Title: beta-Citrylglutamic acid

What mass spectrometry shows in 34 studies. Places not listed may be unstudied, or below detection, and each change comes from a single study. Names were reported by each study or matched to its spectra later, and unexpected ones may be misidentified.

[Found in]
blood plasma (Homo sapiens)	9 studies
cecal contents (Mus musculus)	3 studies
skeletal muscle (Bos taurus)	2 studies
urine (Homo sapiens)	2 studies
right ventricle (Rattus norvegicus)	2 studies
MDCK cells (Canis lupus familiaris)	1 study
blood serum (Homo sapiens)	1 study
blood serum (Homo sapiens with Plasmodium falciparum)	1 study
HK-2 cells (Homo sapiens)	1 study
786-O cells (Homo sapiens)	1 study
786-M1A cells (Homo sapiens)	1 study
786-M2A cells (Homo sapiens)	1 study
fallopian tube epithelial cells (Homo sapiens)	1 study
ovarian cancer cells (Homo sapiens)	1 study
left ventricle (Homo sapiens)	1 study
cerebrospinal fluid (Homo sapiens)	1 study
skin-derived cells (Homo sapiens)	1 study
lymphoblastoid cells (Homo sapiens)	1 study
clear cell renal cell carcinoma (Homo sapiens)	1 study
kidney (Homo sapiens)	1 study
cecal contents (Mus musculus with Clostridioides difficile)	1 study
feces (Mus musculus)	1 study
CD4+ T cells (Mus musculus)	1 study
cecum (Mus musculus with Escherichia coli)	1 study
cecum (Mus musculus)	1 study
kidney epithelial cells (Mus musculus)	1 study
kidney (Mus musculus)	1 study
lung (Mus musculus)	1 study
heart (Mus musculus)	1 study
colon mucosa (Mus musculus)	1 study
mid small intestine contents (Mus musculus)	1 study
distal small intestine contents (Mus musculus)	1 study
gastrocnemius muscle (Mus musculus)	1 study
rumen fluid (Ovis aries)	1 study
hippocampus (Rattus norvegicus)	1 study
blood plasma (Rattus norvegicus)	1 study
feces (microbial community with Homo sapiens)	1 study

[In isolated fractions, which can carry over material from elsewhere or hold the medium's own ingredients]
heart interstitial fluid, interstitial fluid (Mus musculus)	1 study
kidney interstitial fluid, interstitial fluid (Mus musculus)	1 study
liver interstitial fluid, interstitial fluid (Mus musculus)	1 study
lung interstitial fluid, interstitial fluid (Mus musculus)	1 study

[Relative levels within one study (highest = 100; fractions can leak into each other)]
Mus musculus: kidney 100, lung 32, heart 2, liver 1
Mus musculus: kidney interstitial fluid interstitial fluid 100, liver interstitial fluid interstitial fluid 35, lung interstitial fluid interstitial fluid 27, heart interstitial fluid interstitial fluid 5

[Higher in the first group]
luminal contents of the cecum of C57BL/6 mice | amoxicillin vs vehicle | 18× (n=6)
luminal contents of the colon of C57BL/6 mice | amoxicillin vs vehicle | 23× (n=5)
luminal contents of the distal small intestine of C57BL/6 mice | amoxicillin vs vehicle | 8.8× (n=6)
right ventricular free wall of adult male rats | monocrotaline with vehicle vs control | 3.1× (n=10)

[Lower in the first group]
serum of children | Plasmodium falciparum malaria vs before infection | 2.2× (n=99)
CD4+ T cells isolated from spleens of Fbxo7 LacZ mice and activated in culture with anti-CD3 and anti-CD28 | Fbxo7 LacZ/LacZ mutant vs wild type, both activated for 48 h | 2.2× (n=6)
cecal content of cefoperazone-treated adult C57BL/6 mice | 30 h after C. difficile challenge vs before challenge | 2.4× (n=7)
Fh1 floxed mouse kidney epithelial cells expressing Cas9 | Fh1 knockout vs Fh1 floxed, both with Cas9 only | 1.8× (n=3)
right ventricular free wall of adult male rats | SC144 vs vehicle, both in monocrotaline rats | 3.2× (n=10)

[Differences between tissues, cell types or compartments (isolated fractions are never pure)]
Mus musculus | kidney vs heart | 36× higher (n=8)
Mus musculus interstitial fluid | kidney vs heart interstitial fluid | 12× higher (n=8)
Mus musculus interstitial fluid | liver vs heart interstitial fluid | 3.1× higher (n=8)
Mus musculus | lung vs heart | 17× higher (n=7)
Mus musculus interstitial fluid | lung vs heart interstitial fluid | 6.3× higher (n=8)